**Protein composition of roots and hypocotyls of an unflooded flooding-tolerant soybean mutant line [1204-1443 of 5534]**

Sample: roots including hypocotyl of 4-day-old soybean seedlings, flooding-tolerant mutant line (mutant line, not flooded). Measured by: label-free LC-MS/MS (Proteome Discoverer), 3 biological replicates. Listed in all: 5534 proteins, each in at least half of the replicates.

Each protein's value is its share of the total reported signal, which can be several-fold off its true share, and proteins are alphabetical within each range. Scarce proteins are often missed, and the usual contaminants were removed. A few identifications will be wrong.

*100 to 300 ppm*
AIR12 (AIR12); ALDH2C4 (Aldedh domain-containing protein); C6SWT1 (40S ribosomal protein S19); C6SXA0 (RRM domain-containing protein); C6SZ14 (acireductone dioxygenase (Fe(2+)-requiring)); C6SZR4 (glutathione transferase); C6SZV4 (Plastocyanin); C6T3Z7 (40S ribosomal protein S8); C6T420 (HIT domain-containing protein); C6TAS8 (Aldo_ket_red domain-containing protein); C6TC46 (Thioredoxin domain-containing protein); C6TDP9 (Cupin_2 domain-containing protein); C6TGV2 (Isocitrate dehydrogenase); C6THV7 (NADH-cytochrome b5 reductase); C6TJH0 (Glutamine amidotransferase type-2 domain-containing protein); C6TNJ3 (S-adenosylmethionine synthase); CCR (Epimerase domain-containing protein); EU3 (cobW domain-containing protein); GLYMA_02G064700 (Chlorophyll a-b binding protein, chloroplastic); GLYMA_03G055900 (AMP deaminase); GLYMA_03G219500 (Peptidase_S9 domain-containing protein); GLYMA_05G037500 (1-deoxy-D-xylulose-5-phosphate reductoisomerase); GLYMA_05G041900 (Elongation factor Tu); GLYMA_06G155700 (F-box domain-containing protein); GLYMA_06G275700 (Aspartate aminotransferase); GLYMA_08G252600 (Auxin transport protein BIG).
GLYMA_09G137200 (Tripeptidyl-peptidase II); GLYMA_10G069800 (Lysine--tRNA ligase); GLYMA_10G298000 (CBM20 domain-containing protein); GLYMA_11G078700 (DHQ_synthase domain-containing protein); GLYMA_11G117600 (RRM domain-containing protein); GLYMA_11G234500 (Soluble NSF attachment protein 11); GLYMA_12G021100 (Hydroxymethylbilane synthase); GLYMA_12G232900 (Cytochrome f); GLYMA_13G132400 (Inorganic diphosphatase); GLYMA_13G365800 (CBS domain-containing protein); GLYMA_15G056800 (Peptidylprolyl isomerase); GLYMA_18G157300 (40S ribosomal protein S8); GLYMA_18G229800 (Phosphomannomutase); GLYMA_18G298200 (PKS_ER domain-containing protein); GLYMA_19G242300 (Cysteine synthase); GLYMA_19G258500 (Cytochrome b5 heme-binding domain-containing protein); GLYMA_20G054600 (Ubiquitinyl hydrolase 1); GLYMA_20G143400 (Abhydrolase_3 domain-containing protein); GLYMA_20G180300 (Dolichyl-diphosphooligosaccharide--protein glycosyltransferase subunit 1); GmIF7MaT (Malonyl-CoA:isoflavone 7-O-glucoside-6''-O-malonyltransferase); GmPM13 (Ca+2-binding EF hand protein); GSTa (Tau class glutathione S-transferase); GSTU4 (Tau class glutathione S-transferase); LEA-2 (Late-embryogenesis abundant protein 2); LOC100305705 (Histone H2A); LOC100305706 (40S ribosomal protein S26).
LOC100305849 (Uncharacterized protein); LOC100306003 (Stress-response A/B barrel domain-containing protein); LOC100306364 (CBS domain-containing protein); LOC100306450 (NADH dehydrogenase [ubiquinone] 1 beta subcomplex subunit 7); LOC100499728 (Usp domain-containing protein); LOC100500015 (Cytochrome c domain-containing protein); LOC100500475 (SHSP domain-containing protein); LOC100526979 (60S ribosomal protein L36); LOC100527652 (Cytochrome b-c1 complex subunit 7); LOC100527718 (Ubiquitin carboxyl-terminal hydrolase); LOC100775785 (CPSF_A domain-containing protein); LOC100776165 (Xyloglucan endotransglucosylase/hydrolase); LOC100776524 (Calreticulin); LOC100777232 (Signal sequence receptor subunit alpha); LOC100777656 (Protein ROOT HAIR DEFECTIVE 3 homolog); LOC100778071 (GFO_IDH_MocA domain-containing protein); LOC100778218 (Acetyltransferase component of pyruvate dehydrogenase complex); LOC100778815 (Coatomer subunit delta); LOC100779302 (WD_REPEATS_REGION domain-containing protein); LOC100779751 (Eukaryotic translation initiation factor 3 subunit C); LOC100780187 (V-type proton ATPase subunit C); LOC100780276 (Transmembrane 9 superfamily member); LOC100780801 (NTP_transferase domain-containing protein); LOC100780914 (Cytochrome b5 heme-binding domain-containing protein); LOC100781743 (RNA helicase); LOC100782080 (WPP domain-containing protein).
LOC100782598 (Eukaryotic translation initiation factor 3 subunit A); LOC100782644 (Branched-chain-amino-acid aminotransferase); LOC100783172 (N-acyl-L-amino-acid amidohydrolase); LOC100783618 (eIF2B_5 domain-containing protein); LOC100783639 (K Homology domain-containing protein); LOC100783725 (TPR_REGION domain-containing protein); LOC100784312 (Serine/threonine-protein phosphatase); LOC100784480 (Peptidase_S9 domain-containing protein); LOC100785346 (Clp R domain-containing protein); LOC100787194 (Tryptophanyl-tRNA synthetase); LOC100787285 (Uncharacterized protein); LOC100788197 (CRAL-TRIO domain-containing protein); LOC100789210 (carotenoid 9,10-dioxygenase); LOC100789257 (Acetate--CoA ligase); LOC100789693 (E1_dh domain-containing protein); LOC100789860 (Protein transport protein SEC23); LOC100790426 (Fe2OG dioxygenase domain-containing protein); LOC100790553 (Lipase_GDSL domain-containing protein); LOC100790578 (Uncharacterized protein); LOC100790839 ((3R)-hydroxymyristoyl-[acyl-carrier-protein] dehydratase); LOC100790990 (ATP synthase subunit O, mitochondrial); LOC100791919 (Amidophosphoribosyltransferase); LOC100791967 (NAC-A/B domain-containing protein); LOC100793091 (Pyruvate dehydrogenase E1 component subunit alpha); LOC100793982 (60S ribosomal protein L27); LOC100794269 (Peptidase A1 domain-containing protein).
LOC100794687 (UBA domain-containing protein); LOC100794702 (WD_REPEATS_REGION domain-containing protein); LOC100795552 (Longin domain-containing protein); LOC100797559 (PKS_ER domain-containing protein); LOC100798975 (Aldose 1-epimerase); LOC100799654 (Subtilisin-like protease); LOC100800309 (xanthine dehydrogenase); LOC100800787 (EF-hand domain-containing protein); LOC100801527 (N-acetyl-glutamate semialdehyde dehydrogenase); LOC100801612 (Uncharacterized protein); LOC100802236 (Calnexin homolog); LOC100803728 (V-type proton ATPase subunit C); LOC100804985 (Lysosomal Pro-X carboxypeptidase); LOC100805443 (WD_REPEATS_REGION domain-containing protein); LOC100805610 (Uncharacterized protein); LOC100805725 (Alpha-N-acetylglucosaminidase); LOC100806458 (Non-reducing end alpha-L-arabinofuranosidase); LOC100806600 (Methyltransferase); LOC100807528 (Diaminopimelate epimerase); LOC100807911 (Leuk-A4-hydro_C domain-containing protein); LOC100809400 (Aldo_ket_red domain-containing protein); LOC100809416 (Ketoreductase domain-containing protein); LOC100809546 (Eukaryotic translation initiation factor 3 subunit K); LOC100810088 (Aconitate hydratase); LOC100810125 (Signal recognition particle subunit SRP72); LOC100810567 (Cellulose synthase).
LOC100811384 (Methyltransferase); LOC100811955 (Aconitate hydratase); LOC100813474 (Clathrin light chain); LOC100813706 (FAD-binding PCMH-type domain-containing protein); LOC100813879 (O-fucosyltransferase family protein); LOC100814031 (Peroxisomal and mitochondrial division factor 2); LOC100814825 (HABP4_PAI-RBP1 domain-containing protein); LOC100815570 (Uncharacterized protein); LOC100815619 (Ubiquitin-fold modifier 1); LOC100815836 (Pectinesterase); LOC100816075 (Transaldolase); LOC100816406 (Glycine-rich protein); LOC100816481 (Phospholipase A-2-activating protein); LOC100816737 (Pyruvate dehydrogenase E1 component subunit alpha); LOC100816894 (Clustered mitochondria protein homolog); LOC100817306 (Ribosomal_S10 domain-containing protein); LOC100817735 (Usp domain-containing protein); LOC100817971 (Ribosomal_L18e/L15P domain-containing protein); LOC100818544 (Chaperonin CPN60-2, mitochondrial); LOC100818953 (SEC1 family transport protein SLY1); LOC100818968 (Aminotran_1_2 domain-containing protein); LOC100819758 (L-ascorbate oxidase); LOC100820006 (Serine/threonine-protein phosphatase); LOC102670317 (Aldo_ket_red domain-containing protein); LOC547545 (Glutamate--cysteine ligase); LOC547645 (40S ribosomal protein S4).
MMT2 (Methionine S-methyltransferase); MT2 ([Acyl-carrier-protein] S-malonyltransferase); NANMT1 (Nicotinate N-methyltransferase 1); psaD (Photosystem I subunit PsaD); Q39856 (Epoxide hydrolase); SGF14P (14-3-3-like protein); SNAP-1 (Nucleosome assembly protein 1).

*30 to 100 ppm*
ADR6 (ADR6 protein); ANS (Anthocyanidin synthase); C6SYK2 (Uncharacterized protein); C6SZM3 (Cupin_5 domain-containing protein); C6SZZ1 (Translocon-associated protein subunit beta); C6T498 (GOLD domain-containing protein); C6TG86 (Procollagen-proline 4-dioxygenase); C6THB9 (Uncharacterized protein); C6TIQ6 (ADP-ribosylation factor 1); CCS (Cu/Zn-superoxide dismutase copper chaperone); ChlI1a (Mg-protoporphyrin IX chelatase); GLYMA_01G047000 (60S ribosomal protein L34); GLYMA_03G032100 (MSP domain-containing protein); GLYMA_03G092700 (Glyceraldehyde-3-phosphate dehydrogenase); GLYMA_09G171600 (Annexin); GLYMA_10G161600 (PITH domain-containing protein); GLYMA_12G172800 (Protein disulfide-isomerase); GLYMA_14G058300 (Clathrin heavy chain); GLYMA_14G187700 (Lactamase_B domain-containing protein); GLYMA_15G090300 (Serine carboxypeptidase-like 19).
GLYMA_18G076600 (FAS1 domain-containing protein); GLYMA_18G113100 (Uncharacterized protein); GLYMA_19G072100 (Proteasome subunit alpha type); GLYMA_20G089400 (Eukaryotic translation initiation factor 3 subunit M); HSP90A1 (Heat shock protein 90-1); LOC100194421 (Protein SGT1 homolog); LOC100301882 (Thaumatin-like protein); LOC100776544 (Prolyl oligopeptidase); LOC100777262 (Abhydrolase_3 domain-containing protein); LOC100777705 (Actin); LOC100778357 (UDP-arabinopyranose mutase); LOC100778853 (Coatomer subunit alpha); LOC100781568 (NADPH--cytochrome P450 reductase); LOC100783973 (Eukaryotic translation initiation factor 3 subunit J); LOC100784882 (UDP-arabinopyranose mutase); LOC100785157 (DUF953 domain-containing protein); LOC100785758 (Ubiquitin); LOC100789438 (Uncharacterized protein); LOC100789480 (Dolichyl-diphosphooligosaccharide--protein glycosyltransferase subunit 3B); LOC100790275 (AB hydrolase-1 domain-containing protein).
LOC100790329 (Potassium transporter); LOC100790402 (ATP synthase subunit gamma, mitochondrial); LOC100790594 (DIOX_N domain-containing protein); LOC100790622 (Fe2OG dioxygenase domain-containing protein); LOC100791801 (Coatomer subunit gamma); LOC100792879 (Epimerase domain-containing protein); LOC100793282 (Proteasome endopeptidase complex); LOC100793371 (Sucrose synthase); LOC100793701 (Ubiquitinyl hydrolase 1); LOC100794993 (Glutamine amidotransferase); LOC100795273 (Eukaryotic translation initiation factor 3 subunit H); LOC100797501 (Acetylornithine transaminase); LOC100798228 (Enhancer of mRNA-decapping protein 4 WD40 repeat region domain-containing protein); LOC100802164 (AP-1 complex subunit gamma); LOC100802514 (AAA domain-containing protein); LOC100802630 (HECT-type E3 ubiquitin transferase); LOC100802918 (40S ribosomal protein S24); LOC100803503 (Peroxidase); LOC100804545 (IU_nuc_hydro domain-containing protein); LOC100804815 (Carboxypeptidase).
LOC100807083 (Glucosidase 2 subunit beta); LOC100807909 (MICOS complex subunit MIC60); LOC100808812 (L-ascorbate oxidase); LOC100810475 (Enoyl-[acyl-carrier-protein] reductase [NADH], chloroplastic); LOC100813906 (Malate synthase); LOC100815100 (TPR_REGION domain-containing protein); LOC100816176 (RNA helicase); LOC100816486 (Signal recognition particle subunit SRP68); LOC100816544 (G3BP-like protein); LOC100816880 (Lipoxygenase); LOC100817371 (MPN domain-containing protein); LOC100817706 (Phosphoglucomutase (alpha-D-glucose-1,6-bisphosphate-dependent)); LOC100818193 (Pyruvate kinase); LOC100818572 (Formylglycinamide ribonucleotide amidotransferase); LOC100819271 (TBCC domain-containing protein 1); LOC100820099 (Serine/threonine-protein phosphatase 5); LOC100820359 (Uncharacterized protein).